== APZ42_018090 (Multiplexin), Daphnia magna ==

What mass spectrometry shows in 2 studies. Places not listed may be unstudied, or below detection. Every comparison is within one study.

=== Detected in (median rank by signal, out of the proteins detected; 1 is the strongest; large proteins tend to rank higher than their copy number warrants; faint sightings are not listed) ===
gut [#620 of 5000 (1 study)]
whole body [#590 of 4400 (1 study)]
whole organism [#1000 of 2300 (1 study)]